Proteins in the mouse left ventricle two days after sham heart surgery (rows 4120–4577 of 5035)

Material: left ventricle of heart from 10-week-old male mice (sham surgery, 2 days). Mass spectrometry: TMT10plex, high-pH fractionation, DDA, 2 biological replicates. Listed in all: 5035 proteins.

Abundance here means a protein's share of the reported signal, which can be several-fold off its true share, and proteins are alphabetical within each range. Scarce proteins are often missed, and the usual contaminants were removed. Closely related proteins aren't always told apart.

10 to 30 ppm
Aacs (Acetoacetyl-CoA synthetase); Abca1 (Phospholipid-transporting ATPase ABCA1); Abca7 (ATP-binding cassette sub-family A member 7); Abcd2 (ATP-binding cassette sub-family D member 2); Abl1 (Tyrosine-protein kinase ABL1); Accs (1-aminocyclopropane-1-carboxylate synthase-like protein 1); Acsm5 (Acyl-coenzyme A synthetase ACSM5, mitochondrial); Adam15 (Disintegrin and metalloproteinase domain-containing protein 15); Adam17 (Disintegrin and metalloproteinase domain-containing protein 17); Aebp1 (Adipocyte enhancer-binding protein 1); Afap1l1 (Actin filament-associated protein 1-like 1); Ago1 (Protein argonaute-1); Aldoc (Fructose-bisphosphate aldolase C); Alg1 (Chitobiosyldiphosphodolichol beta-mannosyltransferase); Alg9 (Alpha-1,2-mannosyltransferase ALG9); Amdhd2 (N-acetylglucosamine-6-phosphate deacetylase); Amfr (E3 ubiquitin-protein ligase AMFR); Amy1 (Alpha-amylase 1); Anapc4 (Anaphase-promoting complex subunit 4); Angel2 (Protein angel homolog 2); Ap4e1 (AP-4 complex subunit epsilon-1); Apbb2 (Amyloid beta precursor protein binding family B member 2); Apoa2 (Apolipoprotein A-II); Arhgap26 (Rho GTPase-activating protein 26); Arhgef18 (Rho guanine nucleotide exchange factor 18); Arhgef40 (Rho guanine nucleotide exchange factor 40); Arid1a (AT-rich interactive domain-containing protein 1A); Art3 (Ecto-ADP-ribosyltransferase 3).
Asap1 (Arf-GAP with SH3 domain, ANK repeat and PH domain-containing protein 1); Atl1 (Atlastin-1); Atp2a1 (Sarcoplasmic/endoplasmic reticulum calcium ATPase 1); Atpsckmt (ATP synthase subunit C lysine N-methyltransferase); Atrx (Transcriptional regulator ATRX); Bcar1 (Breast cancer anti-estrogen resistance protein 1); Bche (Cholinesterase); Bnip2 (BCL2/adenovirus E1B 19 kDa protein-interacting protein 2); Bola1 (BolA-like protein 1); Bpifa2 (BPI fold-containing family A member 2); C1qc (Complement C1q subcomponent subunit C); C1qtnf9 (Complement C1q and tumor necrosis factor-related protein 9); C5ar1 (C5a anaphylatoxin chemotactic receptor 1); Camp (Cathelicidin antimicrobial peptide); Casc3 (Protein CASC3); Casp8 (Caspase-8); Cav2 (Caveolin-2); Ccdc124 (Coiled-coil domain-containing protein 124); Ccdc6 (Coiled-coil domain-containing protein 6); Ccn1 (CCN family member 1); Cd63 (CD63 antigen); Cdc123 (Translation initiation factor eIF2 assembly protein); Cdk16 (Cyclin-dependent kinase 16); Cdk4 (Cyclin-dependent kinase 4); CEFIP (Cardiac-enriched FHL2-interacting protein); Cfd (Complement factor D); Chchd6 (MICOS complex subunit Mic25); Chpt1 (Cholinephosphotransferase 1).
Ciao2a (Cytosolic iron-sulfur assembly component 2A); Clcn6 (H(+)/Cl(-) exchange transporter 6); Cnot9 (CCR4-NOT transcription complex subunit 9); Cobl (Protein cordon-bleu); Cox11 (Cytochrome c oxidase assembly protein COX11, mitochondrial); Cpeb3 (Cytoplasmic polyadenylation element-binding protein 3); Cpsf2 (Cleavage and polyadenylation specificity factor subunit 2); Creg1 (Protein CREG1); Crppa (D-ribitol-5-phosphate cytidylyltransferase); Crtap (Cartilage-associated protein); Csnk1d (Casein kinase I isoform delta); Csnk1e (Casein kinase I isoform epsilon); Ctsc (Dipeptidyl peptidase 1); Ctu1 (Cytoplasmic tRNA 2-thiolation protein 1); Cul9 (Cullin-9); Cwc27 (Spliceosome-associated protein CWC27 homolog); Cyld (Ubiquitin carboxyl-terminal hydrolase CYLD); Cyp2u1 (Cytochrome P450 2U1); Cyria (CYFIP-related Rac1 interactor A); D3Ertd751e (UPF0462 protein C4orf33 homolog); Daam2 (Disheveled-associated activator of morphogenesis 2); Dcp1a (mRNA-decapping enzyme 1A); Ddx18 (ATP-dependent RNA helicase DDX18); Ddx28 (Probable ATP-dependent RNA helicase DDX28); Dennd4b (DENN domain-containing protein 4B); Dgat1 (Diacylglycerol O-acyltransferase 1); Dhfr (Dihydrofolate reductase); Dlg5 (Disks large homolog 5).
Dnajc21 (DnaJ homolog subfamily C member 21); Dock2 (Dedicator of cytokinesis protein 2); Dpp4 (Dipeptidyl peptidase 4); Dynlrb1 (Dynein light chain roadblock-type 1); Efemp1 (EGF-containing fibulin-like extracellular matrix protein 1); Ehd3 (EH domain-containing protein 3); Eif2d (Eukaryotic translation initiation factor 2D); Eif2s3x (Eukaryotic translation initiation factor 2 subunit 3, X-linked); Elmo1 (Engulfment and cell motility protein 1); Emc9 (ER membrane protein complex subunit 9); ENSMUSP00000003860.6 (aarF domain containing kinase 4); ENSMUSP00000004622.5 (growth factor receptor bound protein 2-associated); ENSMUSP00000006178.4 (kaptin); ENSMUSP00000020909.3 (lysosomal-associated protein transmembrane 4A); ENSMUSP00000021806.3 (thiopurine methyltransferase); ENSMUSP00000024123.4 (ArfGAP with GTPase domain, ankyrin repeat and PH); ENSMUSP00000025292.8 (DEAH (Asp-Glu-Ala-His) box polypeptide 16); ENSMUSP00000029639.5 (sorting nexin 7); ENSMUSP00000030806.5 (kinesin family member 1B); ENSMUSP00000031224.8 (transforming growth factor, beta receptor I); ENSMUSP00000033734.7 (adaptor-related protein complex 1, sigma 2 su); ENSMUSP00000034464.6 (Uncharacterized protein C1orf198 homolog); ENSMUSP00000035202.2 (MON1 homolog A, secretory traffciking associate); ENSMUSP00000035404.4 (plasmalemma vesicle associated protein); ENSMUSP00000037127.6 (La ribonucleoprotein domain family, member 1B); ENSMUSP00000037539.8 (potassium channel tetramerisation domain c); ENSMUSP00000037682.8 (beta-gamma crystallin domain containing 3); ENSMUSP00000037754.5 (expressed sequence AI182371).
ENSMUSP00000038845.7 (tumor suppressing subtransferable candidate 1); ENSMUSP00000039011.5 (tripartite motif-containing 7); ENSMUSP00000041232.9 (immunoglobulin superfamily, member 8); ENSMUSP00000041495.4 (fibronectin type III domain containing 3B); ENSMUSP00000043220.8 (collectin sub-family member 12); ENSMUSP00000045025.6 (T cell specific GTPase 2); ENSMUSP00000046658.8 (ARP5 actin-related protein 5); ENSMUSP00000047202.7 (protein phosphatase 1, regulatory (inhibito); ENSMUSP00000049315.7 (carboxylesterase 2G); ENSMUSP00000057864.5 (ankyrin repeat and SOCS box-containing 8); ENSMUSP00000059575.6 (coiled-coil-helix-coiled-coil-helix domain con); ENSMUSP00000063795.2 (insulin receptor substrate 1); ENSMUSP00000063999.5 (kinase D-interacting substrate 220); ENSMUSP00000067448.6 (neuron navigator 2); ENSMUSP00000069688.7 (protein phosphatase 2, regulatory subunit B); ENSMUSP00000073686.5 (acid phosphatase 1, soluble); ENSMUSP00000074788.5 (PDZ domain containing 2); ENSMUSP00000075526.3 (metaxin 3); ENSMUSP00000075614.6 (UPF3 regulator of nonsense transcripts homolog); ENSMUSP00000075950.7 (testis derived transcript); ENSMUSP00000081045.5 (a disintegrin and metallopeptidase domain 9 (me); ENSMUSP00000081579.4 (major urinary protein 3); ENSMUSP00000081845.5 (sodium channel, voltage-gated, type X, alpha); ENSMUSP00000082197.2 (protein tyrosine phosphatase, non-receptor ty); ENSMUSP00000082855.2 (signal transducer and activator of transcript); ENSMUSP00000084904.3 (pleckstrin homology domain containing, famil); ENSMUSP00000086748.2 (FYVE, RhoGEF and PH domain containing 5); ENSMUSP00000087680.4 (5'-nucleotidase domain containing 2).
ENSMUSP00000091046.5 (calcium/calmodulin-dependent protein kinase II); ENSMUSP00000097156.3 (protein prenyltransferase alpha subunit repeat c); ENSMUSP00000100113.2 (immunoglobulin kappa chain variable 9-124); ENSMUSP00000100267.1 (immunoglobulin heavy variable 6-3); ENSMUSP00000102381.3 (capping protein (actin filament) muscle Z-li); ENSMUSP00000107532.2 (proteoglycan 4 (megakaryocyte stimulating fact); ENSMUSP00000109436.1 (paroxysmal nonkinesiogenic dyskinesia); ENSMUSP00000112688.1 (sterile alpha motif domain containing 9-like); ENSMUSP00000114522.1 (AHNAK nucleoprotein 2); ENSMUSP00000121965.1 (phosphatidylinositol 4-kinase, catalytic, beta p); ENSMUSP00000123256.3 (myosin XVIIIA); ENSMUSP00000124439.1 (formin binding protein 1-like); ENSMUSP00000129564.1 (solute carrier family 37 (glucose-6-phosphate t); ENSMUSP00000138781.2 (ankyrin 2, brain); ENSMUSP00000140680.1; ENSMUSP00000145425.1 (C2 calcium-dependent domain containing 5); ENSMUSP00000146419.1 (transforming, acidic coiled-coil containing pr); Eps8 (Epidermal growth factor receptor kinase substrate 8); Eral1 (GTPase Era, mitochondrial); Ergic3 (Endoplasmic reticulum-Golgi intermediate compartment protein 3); Ermp1 (Endoplasmic reticulum metallopeptidase 1); Exoc6b (Exocyst complex component 6B); Ext2 (Exostosin-2); Extl1 (Exostosin-like 1); F5 (Coagulation factor V); F7 (Coagulation factor VII); Fam20b (Glycosaminoglycan xylosylkinase); Farp1 (FERM, ARHGEF and pleckstrin domain-containing protein 1).
Fbxw5 (F-box/WD repeat-containing protein 5); Fcer1g (High affinity immunoglobulin epsilon receptor subunit gamma); Fcsk (L-fucose kinase); Fdps (Farnesyl pyrophosphate synthase); Fgf13 (Fibroblast growth factor 13); Fgl2 (Fibroleukin); Fitm1 (Fat storage-inducing transmembrane protein 1); Fntb (Protein farnesyltransferase subunit beta); Foxk1 (Forkhead box protein K1); Fstl1 (Follistatin-related protein 1); Fto (Alpha-ketoglutarate-dependent dioxygenase FTO); Fyttd1 (UAP56-interacting factor); Ghdc (GH3 domain-containing protein); Glipr2 (Golgi-associated plant pathogenesis-related protein 1); Gmfb (Glia maturation factor beta); Gnb3 (Guanine nucleotide-binding protein G(I)/G(S)/G(T) subunit beta-3); Gnpda2 (Glucosamine-6-phosphate deaminase 2); Golph3 (Golgi phosphoprotein 3); Gon7 (EKC/KEOPS complex subunit GON7); Gosr2 (Golgi SNAP receptor complex member 2); Gpihbp1 (Glycosylphosphatidylinositol-anchored high density lipoprotein-binding protein 1); Gpn1 (GPN-loop GTPase 1); Gpr108 (Protein GPR108); Grpel2 (GrpE protein homolog 2, mitochondrial); Grwd1 (Glutamate-rich WD repeat-containing protein 1); H2-Aa (H-2 class II histocompatibility antigen, A-B alpha chain); Hax1 (HCLS1-associated protein X-1); Hdac1 (Histone deacetylase 1).
Hdac10 (Polyamine deacetylase HDAC10); Hdhd3 (Haloacid dehalogenase-like hydrolase domain-containing protein 3); Heatr5a (HEAT repeat-containing protein 5A); Heatr5b (HEAT repeat-containing protein 5B); Helb (DNA helicase B); Hemk2 (Methyltransferase HEMK2); Herpud1 (Homocysteine-responsive endoplasmic reticulum-resident ubiquitin-like domain member 1 protein); Hgsnat (Heparan-alpha-glucosaminide N-acetyltransferase); Hif1an (Hypoxia-inducible factor 1-alpha inhibitor); Hivep3 (Transcription factor HIVEP3); Hltf (Helicase-like transcription factor); Hmmr (Hyaluronan mediated motility receptor); Hspa13 (Heat shock 70 kDa protein 13); Ifngr1 (Interferon gamma receptor 1); Igsf1 (Immunoglobulin superfamily member 1); Ints2 (Integrator complex subunit 2); Intu (Protein inturned); Ipo11 (Importin-11); Islr (Immunoglobulin superfamily containing leucine-rich repeat protein); Itfg1 (T-cell immunomodulatory protein); Itpr2 (Inositol 1,4,5-trisphosphate-gated calcium channel ITPR2); Kcnj2 (Inward rectifier potassium channel 2); Kcnj8 (ATP-sensitive inward rectifier potassium channel 8); Kif21a (Kinesin-like protein KIF21A); Kif3a (Kinesin-like protein KIF3A); Kif3b (Kinesin-like protein KIF3B); Kifc3 (Kinesin-like protein KIFC3); Krt18 (Keratin, type I cytoskeletal 18).
Lamp2 (Lysosome-associated membrane glycoprotein 2); Lcn2 (Neutrophil gelatinase-associated lipocalin); Lgals3bp (Galectin-3-binding protein); Lipa (Lysosomal acid lipase/cholesteryl ester hydrolase); Lmod3 (Leiomodin-3); Lpar6 (Lysophosphatidic acid receptor 6); Lrch1 (Leucine-rich repeat and calponin homology domain-containing protein 1); Lrch3 (DISP complex protein LRCH3); Lrrc41 (Leucine-rich repeat-containing protein 41); Lsm5 (U6 snRNA-associated Sm-like protein LSm5); Luc7l3 (Luc7-like protein 3); Lzic (Protein LZIC); Maea (E3 ubiquitin-protein transferase MAEA); Map4k3 (Mitogen-activated protein kinase kinase kinase kinase 3); Masp1 (Mannan-binding lectin serine protease 1); Masp2 (Mannan-binding lectin serine protease 2); Mast4 (Microtubule-associated serine/threonine-protein kinase 4); Mcmbp (Mini-chromosome maintenance complex-binding protein); Meak7 (MTOR-associated protein MEAK7); Med23 (Mediator of RNA polymerase II transcription subunit 23); Med6 (Mediator of RNA polymerase II transcription subunit 6); Mib1 (E3 ubiquitin-protein ligase MIB1); Mief2 (Mitochondrial dynamics protein MID49); Mif4gd (MIF4G domain-containing protein); Mindy2 (Ubiquitin carboxyl-terminal hydrolase MINDY-2); Morf4l1 (Mortality factor 4-like protein 1); Mov10 (Putative helicase MOV-10); Mpdz (Multiple PDZ domain protein).
Mrpl33 (Large ribosomal subunit protein bL33m); Msr1 (Macrophage scavenger receptor types I and II); Mtln (Mitoregulin); Mydgf (Myeloid-derived growth factor); N4bp1 (NEDD4-binding protein 1); Nbr1 (Next to BRCA1 gene 1 protein); Ncf1 (Neutrophil cytosol factor 1); Necap1 (Adaptin ear-binding coat-associated protein 1); Noa1 (Nitric oxide-associated protein 1); Nob1 (RNA-binding protein NOB1); Nop58 (Nucleolar protein 58); Nop9 (Nucleolar protein 9); Nosip (Nitric oxide synthase-interacting protein); Npl (N-acetylneuraminate lyase); Nppa (Natriuretic peptides A); Nptn (Neuroplastin); Nr2f6 (Nuclear receptor subfamily 2 group F member 6); Nsdhl (Sterol-4-alpha-carboxylate 3-dehydrogenase, decarboxylating); Nt5m (5'(3')-deoxyribonucleotidase, mitochondrial); Ntn1 (Netrin-1); Nucb1 (Nucleobindin-1); Nucks1 (Nuclear ubiquitous casein and cyclin-dependent kinase substrate 1); Nudt4 (Diphosphoinositol polyphosphate phosphohydrolase 2); Nup153 (Nuclear pore complex protein Nup153); Nup188 (Nucleoporin NUP188); Nup35 (Nucleoporin NUP35); Nup43 (Nucleoporin Nup43); Nxf1 (Nuclear RNA export factor 1).
Orm2 (Alpha-1-acid glycoprotein 2); Osbp2 (Oxysterol-binding protein 2); P4ha1 (Prolyl 4-hydroxylase subunit alpha-1); Paf1 (RNA polymerase II-associated factor 1 homolog); Pafah2 (Platelet-activating factor acetylhydrolase 2, cytoplasmic); Pak1ip1 (p21-activated protein kinase-interacting protein 1); Pard3 (Partitioning defective 3 homolog); Pcif1 (mRNA (2'-O-methyladenosine-N(6)-)-methyltransferase); Pcnp (PEST proteolytic signal-containing nuclear protein); Pcnx1 (Pecanex-like protein 1); Pdcd5 (Programmed cell death protein 5); Pdgfra (Platelet-derived growth factor receptor alpha); Pdlim7 (PDZ and LIM domain protein 7); Pdss1 (All trans-polyprenyl-diphosphate synthase PDSS1); Pea15 (Astrocytic phosphoprotein PEA-15); Pex10 (Peroxisome biogenesis factor 10); Pex6 (Peroxisomal ATPase PEX6); Pgm2l1 (Glucose 1,6-bisphosphate synthase); Pgs1 (CDP-diacylglycerol--glycerol-3-phosphate 3-phosphatidyltransferase, mitochondrial); Phactr4 (Phosphatase and actin regulator 4); Phgdh (D-3-phosphoglycerate dehydrogenase); Phyhip (Phytanoyl-CoA hydroxylase-interacting protein); Pigu (GPI-anchor transamidase component PIGU); Pik3cb (Phosphatidylinositol 4,5-bisphosphate 3-kinase catalytic subunit beta isoform); Pip4k2c (Phosphatidylinositol 5-phosphate 4-kinase type-2 gamma); Pip5k1a (Phosphatidylinositol 4-phosphate 5-kinase type-1 alpha); Pip5k1c (Phosphatidylinositol 4-phosphate 5-kinase type-1 gamma); Pja2 (E3 ubiquitin-protein ligase Praja-2).
Pla2g4a (Cytosolic phospholipase A2); Plod2 (Procollagen-lysine,2-oxoglutarate 5-dioxygenase 2); Plpp1 (Phospholipid phosphatase 1); Plscr4 (Phospholipid scramblase 4); Polb (DNA polymerase beta); Polr2c (DNA-directed RNA polymerase II subunit RPB3); Ppan (Suppressor of SWI4 1 homolog); Ppie (Peptidyl-prolyl cis-trans isomerase E); Ppil2 (RING-type E3 ubiquitin-protein ligase PPIL2); Ppm1j (Protein phosphatase 1J); Ppp1r9b (Neurabin-2); Praf2 (PRA1 family protein 2); Prelid3b (PRELI domain containing protein 3B); Prkch (Protein kinase C eta type); Prmt7 (Protein arginine N-methyltransferase 7); Prmt9 (Protein arginine N-methyltransferase 9); Proz (Vitamin K-dependent protein Z); Prps2 (Ribose-phosphate pyrophosphokinase 2); Prrc2a (Protein PRRC2A); Psmf1 (Proteasome inhibitor PI31 subunit); Ptdss1 (Phosphatidylserine synthase 1); Ptgs1 (Prostaglandin G/H synthase 1); Pycr2 (Pyrroline-5-carboxylate reductase 2); Rab13 (Ras-related protein Rab-13); Rab22a (Ras-related protein Rab-22A); Rab30 (Ras-related protein Rab-30); Rabac1 (Prenylated Rab acceptor protein 1); Rabgap1l (Rab GTPase-activating protein 1-like).
Rabl6 (Rab-like protein 6); Rac2 (Ras-related C3 botulinum toxin substrate 2); Rai14 (Ankycorbin); Rangrf (Ran guanine nucleotide release factor); Rasa3 (Ras GTPase-activating protein 3); Rbm10 (RNA-binding protein 10); Rbm22 (Pre-mRNA-splicing factor RBM22); Reep3 (Receptor expression-enhancing protein 3); Rer1 (Protein RER1); Retreg3 (Reticulophagy regulator 3); Rhbdf2 (Inactive rhomboid protein 2); Ric8b (Chaperone Ric-8B); Rmdn2 (Regulator of microtubule dynamics protein 2); Rnf141 (RING finger protein 141); Rnf185 (E3 ubiquitin-protein ligase RNF185); Rnf214 (RING finger protein 214); Rpap1 (RNA polymerase II-associated protein 1); Rpe (Ribulose-phosphate 3-epimerase); Rragc (Ras-related GTP-binding protein C); Saa4 (Serum amyloid A-4 protein); Scn4b (Sodium channel regulatory subunit beta-4); Sdsl (Serine dehydratase-like); Sec61b (Protein transport protein Sec61 subunit beta); Sema4b (Semaphorin-4B); Senp7 (Sentrin-specific protease 7); Sgk3 (Serine/threonine-protein kinase Sgk3); Sgpp1 (Sphingosine-1-phosphate phosphatase 1); Sirpa (Tyrosine-protein phosphatase non-receptor type substrate 1).
Slc16a10 (Monocarboxylate transporter 10); Slc25a15 (Mitochondrial ornithine transporter 1); Slc25a34 (Solute carrier family 25 member 34); Slc25a36 (Solute carrier family 25 member 36); Slc33a1 (Acetyl-coenzyme A transporter 1); Slc6a2 (Sodium-dependent noradrenaline transporter); Slc9a1 (Sodium/hydrogen exchanger 1); Slco3a1 (Solute carrier organic anion transporter family member 3A1); Smap (Small acidic protein); Smim5 (Small integral membrane protein 5); Smyd5 (Protein-lysine N-trimethyltransferase SMYD5); Snrk (SNF-related serine/threonine-protein kinase); Snx17 (Sorting nexin-17); Snx4 (Sorting nexin-4); Sorcs2 (VPS10 domain-containing receptor SorCS2); Sos1 (Son of sevenless homolog 1); Sp100 (Nuclear autoantigen Sp-100); Spon1 (Spondin-1); Spryd7 (SPRY domain-containing protein 7); Srsf2 (Serine/arginine-rich splicing factor 2); Srsf5 (Serine/arginine-rich splicing factor 5); Ssr3 (Translocon-associated protein subunit gamma); Ssu72 (RNA polymerase II subunit A C-terminal domain phosphatase SSU72); Stk4 (Serine/threonine-protein kinase 4); Stx16 (Syntaxin-16); Stx6 (Syntaxin-6); Stxbp2 (Syntaxin-binding protein 2); Sugp2 (SURP and G-patch domain-containing protein 2).
Sulf2 (Extracellular sulfatase Sulf-2); Syap1 (Synapse-associated protein 1); Syn1 (Synapsin-1); Sync (Syncoilin); Tafazzin (Tafazzin); Tbc1d10b (TBC1 domain family member 10B); Tbc1d22a (TBC1 domain family member 22A); Tbc1d2b (TBC1 domain family member 2B); Tbca (Tubulin-specific chaperone A); Tbcel (Tubulin-specific chaperone cofactor E-like protein); Tbck (TBC domain-containing protein kinase-like protein); Tex2 (Testis-expressed protein 2); Tfb1m (Dimethyladenosine transferase 1, mitochondrial); Tgfb1i1 (Transforming growth factor beta-1-induced transcript 1 protein); Th (Tyrosine 3-monooxygenase); Thbd (Thrombomodulin); Tmed3 (Transmembrane emp24 domain-containing protein 3); Tmem106b (Transmembrane protein 106B); Tmem87b (Transmembrane protein 87B); Tmpo (Lamina-associated polypeptide 2, isoforms beta/delta/epsilon/gamma); Tmsb4x (Thymosin beta-4); Tnfaip2 (Tumor necrosis factor alpha-induced protein 2); Tnrc6b (Trinucleotide repeat-containing gene 6B protein); Tppp3 (Tubulin polymerization-promoting protein family member 3); Trafd1 (TRAF-type zinc finger domain-containing protein 1); Trappc4 (Trafficking protein particle complex subunit 4); Trappc5 (Trafficking protein particle complex subunit 5); Trim16 (Tripartite motif-containing protein 16).
Trim3 (Tripartite motif-containing protein 3); Trim65 (E3 ubiquitin-protein ligase TRIM65); Trmt112 (Multifunctional methyltransferase subunit TRM112-like protein); Trmt2a (tRNA (uracil-5-)-methyltransferase homolog A); Trp53i11 (Tumor protein p53-inducible protein 11); Tspan9 (Tetraspanin-9); Ttc39a (Tetratricopeptide repeat protein 39A); Ttc39b (Tetratricopeptide repeat protein 39B); Ubap2 (Ubiquitin-associated protein 2); Ube2j1 (Ubiquitin-conjugating enzyme E2 J1); Ubl5 (Ubiquitin-like protein 5); Uckl1 (Uridine-cytidine kinase-like 1); Uevld (Ubiquitin-conjugating enzyme E2 variant 3); Upf2 (Regulator of nonsense transcripts 2); Usp16 (Ubiquitin carboxyl-terminal hydrolase 16); Usp38 (Ubiquitin carboxyl-terminal hydrolase 38); Vamp3 (Vesicle-associated membrane protein 3); Vav1 (Proto-oncogene vav); Vipas39 (Spermatogenesis-defective protein 39 homolog); Vps37b (Vacuolar protein sorting-associated protein 37B); Vti1a (Vesicle transport through interaction with t-SNAREs homolog 1A); Washc3 (WASH complex subunit 3); Wbp11 (WW domain-binding protein 11); Wdr24 (GATOR2 complex protein WDR24); Wdr81 (WD repeat-containing protein 81); Ybx3 (Y-box-binding protein 3); Yif1b (Protein YIF1B); Yod1 (Ubiquitin thioesterase OTU1).
Yrdc (Threonylcarbamoyl-AMP synthase); Ythdf2 (YTH domain-containing family protein 2); Zbtb20 (Zinc finger and BTB domain-containing protein 20); Zfyve1 (Zinc finger FYVE domain-containing protein 1); Zmiz1 (Zinc finger MIZ domain-containing protein 1); Znf22 (Zinc finger protein 22); Znf330 (Zinc finger protein 330); Zswim8 (Zinc finger SWIM domain-containing protein 8); Zw10 (Centromere/kinetochore protein zw10 homolog); Zyg11b (Protein zyg-11 homolog B).